**LPC 18:1 (entries 1 to 228 of 457)**

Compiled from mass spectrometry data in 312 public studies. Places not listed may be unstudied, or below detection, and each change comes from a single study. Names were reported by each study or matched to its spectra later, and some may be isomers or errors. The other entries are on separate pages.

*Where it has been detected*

  blood plasma (Homo sapiens) — 48 studies
  liver (Mus musculus) — 20 studies
  blood serum (Homo sapiens) — 18 studies
  blood plasma (Mus musculus) — 17 studies
  blood serum (Mus musculus) — 13 studies
  feces (Homo sapiens) — 7 studies
  heart (Mus musculus) — 6 studies
  brain (Mus musculus) — 6 studies
  cecal contents (Mus musculus) — 6 studies
  blood plasma (Rattus norvegicus) — 6 studies
  feces (Mus musculus) — 4 studies
  bone marrow-derived macrophages (Mus musculus) — 4 studies
  lung (Mus musculus) — 4 studies
  cerebral cortex (Mus musculus) — 4 studies
  subcutaneous adipose tissue (Homo sapiens) — 3 studies
  liver (Homo sapiens) — 3 studies
  kidney (Mus musculus) — 3 studies
  skeletal muscle (Mus musculus) — 3 studies
  sciatic nerve (Mus musculus) — 3 studies
  hippocampus (Mus musculus) — 3 studies
  blood serum (Rattus norvegicus) — 3 studies
  feces (microbial community with Homo sapiens) — 3 studies
  blood serum (Canis lupus familiaris) — 2 studies
  head (Drosophila melanogaster) — 2 studies
  breast cancer cell lines (Homo sapiens) — 2 studies
  kidney cancer cell lines (Homo sapiens) — 2 studies
  liver cancer cell lines (Homo sapiens) — 2 studies
  prostate cancer cell lines (Homo sapiens) — 2 studies
  stomach cancer cell lines (Homo sapiens) — 2 studies
  thyroid cancer cells (Homo sapiens) — 2 studies
  urinary tract cancer cells (Homo sapiens) — 2 studies
  HEK293 cells (Homo sapiens) — 2 studies
  visceral adipose tissue (Homo sapiens) — 2 studies
  urine (Homo sapiens) — 2 studies
  umbilical cord blood plasma (Homo sapiens) — 2 studies
  blood (Homo sapiens) — 2 studies
  left ventricle (Homo sapiens) — 2 studies
  MIA PaCa-2 cells (Homo sapiens) — 2 studies
  iPSC-derived microglia (Homo sapiens) — 2 studies
  Hep3B cells (Homo sapiens) — 2 studies
  ear skin (Mus musculus) — 2 studies
  embryonic stem cells (Mus musculus) — 2 studies
  induced pluripotent stem cells (Mus musculus) — 2 studies
  peritoneal macrophages (Mus musculus) — 2 studies
  retina (Mus musculus) — 2 studies
  macrophages (Mus musculus) — 2 studies
  cecum (Mus musculus) — 2 studies
  small intestine contents (Mus musculus) — 2 studies
  basal ganglia (Mus musculus) — 2 studies
  cerebellum (Mus musculus) — 2 studies
  hypothalamus (Mus musculus) — 2 studies
  medulla (Mus musculus) — 2 studies
  midbrain (Mus musculus) — 2 studies
  olfactory bulb (Mus musculus) — 2 studies
  pons (Mus musculus) — 2 studies
  thalamus (Mus musculus) — 2 studies
  lung airways (Mus musculus) — 2 studies
  spinal cord (Mus musculus) — 2 studies
  CD8+ T cells (Mus musculus) — 2 studies
  cerebrum (Mus musculus) — 2 studies
  right ventricle (Ovis aries) — 2 studies
  right ventricle (Rattus norvegicus) — 2 studies
  liver (Rattus norvegicus) — 2 studies
  cultured cells (Trypanosoma brucei brucei) — 2 studies
  eggs (Aedes albopictus) — 1 study
  bulb (Allium sativum) — 1 study
  whole animal (Aphaenogaster picea) — 1 study
  shoot (Arabidopsis thaliana) — 1 study
  leaf (Arabidopsis thaliana) — 1 study
  root (Arabidopsis thaliana) — 1 study
  blood plasma (Bos taurus) — 1 study
  follicular fluid (Bos taurus) — 1 study
  blood serum (Bos taurus) — 1 study
  skeletal muscle (Bos taurus) — 1 study
  duodenum (Canis lupus familiaris) — 1 study
  ileum (Canis lupus familiaris) — 1 study
  colon (Canis lupus familiaris) — 1 study
  rectum (Canis lupus familiaris) — 1 study
  blood plasma (Canis lupus familiaris) — 1 study
  MDCK cells (Canis lupus familiaris) — 1 study
  1771 cells (Canis lupus familiaris) — 1 study
  17CM98 cells (Canis lupus familiaris) — 1 study
  Abram cells (Canis lupus familiaris) — 1 study
  Angus cells (Canis lupus familiaris) — 1 study
  Bliley cells (Canis lupus familiaris) — 1 study
  C2 cells (Canis lupus familiaris) — 1 study
  CML10C2 cells (Canis lupus familiaris) — 1 study
  CML6M cells (Canis lupus familiaris) — 1 study
  CMT12 cells (Canis lupus familiaris) — 1 study
  CMT27 cells (Canis lupus familiaris) — 1 study
  CTAC cells (Canis lupus familiaris) — 1 study
  Cindy-HSA cells (Canis lupus familiaris) — 1 study
  D17 cells (Canis lupus familiaris) — 1 study
  DH82 cells (Canis lupus familiaris) — 1 study
  Den-HSA cells (Canis lupus familiaris) — 1 study
  Gracie cells (Canis lupus familiaris) — 1 study
  HMPOS cells (Canis lupus familiaris) — 1 study
  Jones cells (Canis lupus familiaris) — 1 study
  Kinsey cells (Canis lupus familiaris) — 1 study
  McKinley cells (Canis lupus familiaris) — 1 study
  Moresco cells (Canis lupus familiaris) — 1 study
  Nike cells (Canis lupus familiaris) — 1 study
  OS24 cells (Canis lupus familiaris) — 1 study
  OSA8 cells (Canis lupus familiaris) — 1 study
  PARKS cells (Canis lupus familiaris) — 1 study
  SB cells (Canis lupus familiaris) — 1 study
  STSA-1 cells (Canis lupus familiaris) — 1 study
  Tyler1 cells (Canis lupus familiaris) — 1 study
  Tyler2 cells (Canis lupus familiaris) — 1 study
  Yamane cells (Canis lupus familiaris) — 1 study
  mother bulb (Corydalis yanhusuo) — 1 study
  son bulb (Corydalis yanhusuo) — 1 study
  skeletal muscle (Danio rerio) — 1 study
  larva (Danio rerio) — 1 study
  fruit (Eriobotrya japonica) — 1 study
  fruit (Fragaria x ananassa) — 1 study
  whole body (Haemonchus contortus) — 1 study
  autonomic ganglia cancer cell lines (Homo sapiens) — 1 study
  biliary tract cancer cell lines (Homo sapiens) — 1 study
  bone cancer cell lines (Homo sapiens) — 1 study
  central nervous system cancer cell lines (Homo sapiens) — 1 study
  endometrium cancer cell lines (Homo sapiens) — 1 study
  haematopoietic and lymphoid cancer cell lines (Homo sapiens) — 1 study
  large intestine cancer cell lines (Homo sapiens) — 1 study
  lung cancer cell lines (Homo sapiens) — 1 study
  esophagus cancer cell lines (Homo sapiens) — 1 study
  ovary cancer cell lines (Homo sapiens) — 1 study
  pancreas cancer cell lines (Homo sapiens) — 1 study
  pleura cancer cell lines (Homo sapiens) — 1 study
  salivary gland cancer cell lines (Homo sapiens) — 1 study
  skin cancer cell lines (Homo sapiens) — 1 study
  soft tissue cancer cell lines (Homo sapiens) — 1 study
  upper aerodigestive tract cancer cell lines (Homo sapiens) — 1 study
  MDA-MB-468 cells (Homo sapiens) — 1 study
  SKOV3IP1 cells (Homo sapiens) — 1 study
  bronchoalveolar lavage fluid (Homo sapiens) — 1 study
  dried blood spots (Homo sapiens) — 1 study
  Huh7 cells (Homo sapiens) — 1 study
  Huh-7 Lok cells (Homo sapiens) — 1 study
  GSC 8-11 cells (Homo sapiens) — 1 study
  pancreatic cyst fluid (Homo sapiens) — 1 study
  skeletal muscle (Homo sapiens) — 1 study
  muscle (Homo sapiens) — 1 study
  AML cell lines (Homo sapiens) — 1 study
  B-cell ALL cell lines (Homo sapiens) — 1 study
  B-cell lymphoma cell lines (Homo sapiens) — 1 study
  CML cell lines (Homo sapiens) — 1 study
  Ewing sarcoma cell lines (Homo sapiens) — 1 study
  T-cell ALL cell lines (Homo sapiens) — 1 study
  T-cell lymphoma cell lines (Homo sapiens) — 1 study
  bile duct cancer cell lines (Homo sapiens) — 1 study
  chondrosarcoma cell lines (Homo sapiens) — 1 study
  colorectal cancer cell lines (Homo sapiens) — 1 study
  endometrial cancer cell lines (Homo sapiens) — 1 study
  esophageal cancer cell lines (Homo sapiens) — 1 study
  giant cell tumor cells (Homo sapiens) — 1 study
  glioma cells (Homo sapiens) — 1 study
  other leukemia cell lines (Homo sapiens) — 1 study
  NSCLC cell lines (Homo sapiens) — 1 study
  small cell lung cancer cells (Homo sapiens) — 1 study
  Burkitt lymphoma cell lines (Homo sapiens) — 1 study
  diffuse large B-cell lymphoma cell lines (Homo sapiens) — 1 study
  Hodgkin lymphoma cell lines (Homo sapiens) — 1 study
  medulloblastoma cell lines (Homo sapiens) — 1 study
  melanoma cell lines (Homo sapiens) — 1 study
  mesothelioma cell lines (Homo sapiens) — 1 study
  multiple myeloma cells (Homo sapiens) — 1 study
  neuroblastoma cell lines (Homo sapiens) — 1 study
  osteosarcoma cell lines (Homo sapiens) — 1 study
  ovarian cancer cell lines (Homo sapiens) — 1 study
  pancreatic cancer cell lines (Homo sapiens) — 1 study
  soft tissue sarcoma cells (Homo sapiens) — 1 study
  upper aerodigestive cancer cells (Homo sapiens) — 1 study
  K562 cells (Homo sapiens) — 1 study
  iPSC-derived cardiomyocytes (Homo sapiens) — 1 study
  tongue (Homo sapiens) — 1 study
  dedifferentiated liposarcoma cells (Homo sapiens) — 1 study
  CD4+ T cells (Homo sapiens) — 1 study
  jejunum lumen (Homo sapiens) — 1 study
  melanoma xenograft tumor (Homo sapiens with Mus musculus) — 1 study
  esophagus (Homo sapiens) — 1 study
  22Rv1 cells (Homo sapiens) — 1 study
  BE(1)N cells (Homo sapiens) — 1 study
  BE(2) cells (Homo sapiens) — 1 study
  CHLA-122 cells (Homo sapiens) — 1 study
  CHLA-136 cells (Homo sapiens) — 1 study
  CHLA-15 cells (Homo sapiens) — 1 study
  CHLA-20 cells (Homo sapiens) — 1 study
  COG-N-144 cells (Homo sapiens) — 1 study
  COG-N-145 cells (Homo sapiens) — 1 study
  induced pluripotent stem cells (Homo sapiens) — 1 study
  pluripotent stem cells (Homo sapiens) — 1 study
  definitive endoderm (Homo sapiens) — 1 study
  anterior foregut endoderm (Homo sapiens) — 1 study
  lung progenitor cells (Homo sapiens) — 1 study
  hepatocytes (Homo sapiens) — 1 study
  HCT116 cells (Homo sapiens) — 1 study
  cord blood plasma (Homo sapiens) — 1 study
  HOG cells (Homo sapiens) — 1 study
  bone (Homo sapiens) — 1 study
  brain organoids (Homo sapiens) — 1 study
  adipose stem cells (Homo sapiens) — 1 study
  stool (Homo sapiens) — 1 study
  intestinal lumen (Homo sapiens) — 1 study
  HEK293T cells (Homo sapiens) — 1 study
  superior frontal grey matter (Homo sapiens) — 1 study
  superior frontal white matter (Homo sapiens) — 1 study
  superior parietal grey matter (Homo sapiens) — 1 study
  superior parietal white matter (Homo sapiens) — 1 study
  thyroid (Homo sapiens) — 1 study
  fallopian tube epithelial cells (Homo sapiens) — 1 study
  ovarian cancer cells (Homo sapiens) — 1 study
  A375 cells (Homo sapiens) — 1 study
  hippocampus (Homo sapiens) — 1 study
  HCT116 spheroids (Homo sapiens) — 1 study
  HT-29 spheroids (Homo sapiens) — 1 study
  cerebrospinal fluid (Homo sapiens) — 1 study
  MDA-MB-231 cells (Homo sapiens) — 1 study
  aortic valve (Homo sapiens) — 1 study
  U2OS cells (Homo sapiens) — 1 study
  MCF-7 cells (Homo sapiens) — 1 study
  T-47D cells (Homo sapiens) — 1 study
  A549 cells (Homo sapiens) — 1 study
  ARPE-19 cells (Homo sapiens) — 1 study
  PANC-1 cells (Homo sapiens) — 1 study
  frontal cortex (Homo sapiens) — 1 study
  vitreous humor (Homo sapiens) — 1 study
  peritoneal fluid (Homo sapiens) — 1 study